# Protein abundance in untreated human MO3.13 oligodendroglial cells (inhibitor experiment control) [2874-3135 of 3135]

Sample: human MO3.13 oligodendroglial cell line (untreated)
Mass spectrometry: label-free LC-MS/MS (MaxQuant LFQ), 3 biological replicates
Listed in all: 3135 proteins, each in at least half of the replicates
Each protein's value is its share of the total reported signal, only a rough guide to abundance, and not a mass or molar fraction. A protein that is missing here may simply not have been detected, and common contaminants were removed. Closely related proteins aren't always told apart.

rank	symbol	amount (ppm)
2874	TFIP11	11
2875	TSEN15	11
2876	EMC2	11
2877	WAPL	11
2878	GPT2	11
2879	SPDL1	11
2880	CT45A3/CT45A1/CT45A2/…	11
2881	TDP1	11
2882	DOK1	11
2883	FTSJ1	11
2884	NUCB2	11
2885	ARID3A	11
2886	CNTNAP1	11
2887	ACSL1	11
2888	PBK	11
2889	FHL3	11
2890	IGFBP2	11
2891	SGPL1	11
2892	POLE	11
2893	ZFAND1	10
2894	RLIG1	10
2895	SMARCD3	10
2896	POP4	10
2897	GLA	10
2898	RFC3	10
2899	SCFD2	10
2900	C17orf75	10
2901	ZC3H7A	10
2902	RABGAP1	10
2903	TCF7L2	10
2904	MRPS18B	10
2905	MMACHC	10
2906	RBPJ	10
2907	M6PR	10
2908	HPF1	10
2909	ANAPC5	10
2910	POLR3F	10
2911	EMC3	10
2912	CPD	10
2913	CASK	10
2914	FAM120B	10
2915	TOX4	10
2916	FBXW11	10
2917	INTS4	10
2918	ACOT9	10
2919	CTDSPL2	10
2920	NUDT4	9.9
2921	NUP35	9.8
2922	HS6ST2	9.8
2923	CAMK1/CAMK1D	9.8
2924	CHMP5	9.8
2925	NDRG2	9.8
2926	DDX52	9.8
2927	CCZ1/CCZ1B	9.8
2928	ORC4	9.7
2929	PTBP3	9.7
2930	UGCG	9.7
2931	CCNK	9.7
2932	CFDP1	9.7
2933	PRCC	9.7
2934	HAGH	9.7
2935	PBX2/PBX1/PBX3/…	9.7
2936	NEURL4	9.7
2937	AATF	9.6
2938	IRF3	9.6
2939	EIF4G3	9.6
2940	ARHGAP10	9.6
2941	WDR33	9.6
2942	ROCK1	9.6
2943	RASSF4	9.5
2944	ID1	9.5
2945	ADA	9.5
2946	RXRB/RXRA	9.4
2947	KIAA1614	9.4
2948	NKRF	9.4
2949	PHLDB2	9.4
2950	HEBP1	9.4
2951	MICU2	9.3
2952	ACY1	9.3
2953	AFG2B	9.3
2954	IRF2BP2	9.2
2955	WTAP	9.2
2956	GALNT16	9.2
2957	MED1	9.1
2958	DMAP1	9.1
2959	STAT5B/STAT5A	9
2960	MRPS6	9
2961	FNBP1L	8.9
2962	CGAS	8.9
2963	MYL11	8.9
2964	PXMP2	8.9
2965	LCLAT1	8.9
2966	ETHE1	8.8
2967	MED27	8.8
2968	CTU2	8.8
2969	MGAT4B	8.7
2970	MEF2C/MEF2A	8.7
2971	ADAM10	8.7
2972	CPSF4	8.6
2973	SIRT2	8.6
2974	ACOX3	8.6
2975	GPCPD1	8.6
2976	GPHN	8.6
2977	AKT2	8.6
2978	GNA11	8.5
2979	IL17RA	8.5
2980	STAT6	8.5
2981	PCCB	8.5
2982	RBM34	8.5
2983	PDCL	8.5
2984	CMIP	8.5
2985	BPNT2	8.4
2986	PRPF39	8.4
2987	RUNX1	8.3
2988	LRRC1	8.3
2989	NAGA	8.3
2990	FCF1	8.2
2991	WDR46	8.2
2992	CPNE2	8.2
2993	TPP1	8.2
2994	CPNE8/CPNE9/CPNE5	8.2
2995	ZNF148	8.1
2996	ACOT8	8.1
2997	RIOK2	8.1
2998	LRRC42	8.1
2999	DGCR8	8.1
3000	UPF2	8.1
3001	SERBP1	8.1
3002	EDRF1	8
3003	TNNC2	7.9
3004	AFG2A	7.9
3005	PYCR2	7.8
3006	IVD	7.8
3007	IFRD1	7.7
3008	TUT4	7.7
3009	ACSF3	7.7
3010	NOTCH3	7.7
3011	TNNC1	7.7
3012	EXOC5	7.7
3013	TKFC	7.6
3014	PCDH7	7.6
3015	USP4	7.6
3016	ISOC2	7.5
3017	TMA16	7.5
3018	ALDH6A1	7.4
3019	DCAF1	7.4
3020	ACTN2	7.4
3021	TRIM32	7.4
3022	RBM25	7.3
3023	MIPEP	7.3
3024	DAGLB	7.3
3025	COMMD4	7.2
3026	AVEN	7.2
3027	SRSF1	7.2
3028	ARL2BP	7.2
3029	GNB1L	7.1
3030	MAPK3	7.1
3031	ZMIZ1/ZMIZ2	7.1
3032	RPP40	7.1
3033	GSDME	7
3034	GALNT4	7
3035	FNBP1	6.9
3036	CERS1	6.9
3037	TPM1	6.9
3038	GNAI3	6.7
3039	FBLIM1	6.7
3040	TOR1AIP2	6.6
3041	HSPA12A	6.6
3042	THOC7	6.6
3043	XIRP1	6.5
3044	ERCC3	6.4
3045	NAV1	6.4
3046	GPD1L	6.4
3047	ECSIT	6.4
3048	PPFIA1	6.4
3049	PDK1	6.4
3050	CCDC25	6.4
3051	TCF12/TCF4	6.4
3052	JMJD6	6.4
3053	NFKB2	6.3
3054	PCOLCE	6.3
3055	LDAH	6.3
3056	GNAI1	6.2
3057	EEA1	6.2
3058	DLGAP4	6.2
3059	CCND2	6.2
3060	RINT1	6.2
3061	ARVCF	6.2
3062	AGAP1	6.2
3063	TRUB1	6.1
3064	MAP2K7	6.1
3065	LUC7L2/FMC1	6.1
3066	HTRA2	6
3067	RNF138	6
3068	MFF	6
3069	GOLIM4	5.9
3070	LTV1	5.9
3071	GPN3	5.9
3072	TTL	5.8
3073	RAB9A	5.8
3074	RAPSN	5.8
3075	NAA30	5.8
3076	LRCH4	5.8
3077	MYH3	5.8
3078	ZNF384	5.8
3079	FAM91A1	5.7
3080	ARMH3	5.7
3081	UBE2Q1	5.7
3082	NME7	5.6
3083	COL26A1	5.6
3084	RBM27	5.6
3085	ARMC9	5.6
3086	RASA1	5.6
3087	WASHC2C/WASHC2A	5.6
3088	KYAT1	5.6
3089	BLVRB	5.5
3090	SIRT3	5.4
3091	HMGB1P1/HMGB1/HMGB2	5.3
3092	CNRIP1	5.3
3093	LGMN	5.2
3094	ARHGEF7	5.1
3095	FKBP7	5
3096	FBXL6	5
3097	KLHL31	5
3098	UBE2J1	5
3099	ABCB6	4.9
3100	CRBN	4.9
3101	GSE1	4.8
3102	MTPAP	4.8
3103	QRSL1	4.8
3104	AGPAT5	4.7
3105	CCDC97	4.7
3106	MICALL1	4.6
3107	EDEM3	4.6
3108	TMEM245	4.6
3109	SELENOF	4.5
3110	ABAT	4.3
3111	SRR	4.3
3112	MED15	4.3
3113	UNC5C	4.2
3114	SLC12A9	4.2
3115	N4BP1	4.1
3116	MYD88	4.1
3117	TTK	3.9
3118	RAD51C	3.9
3119	IPO13	3.8
3120	TUBGCP3	3.8
3121	SLC12A4/SLC12A6	3.8
3122	SSRP1	3.7
3123	LONP2	3.7
3124	HELZ2	3.7
3125	PI4K2A	3.7
3126	FRYL	3.7
3127	MAGED4	3.7
3128	ASMTL	3.5
3129	KIN	3.4
3130	ALDH1L2/ALDH1L1	3.3
3131	C12orf57	3.2
3132	ADAM12	3.2
3133	PPIL2	2.9
3134	PGS1	2.9
3135	RBPMS	1.8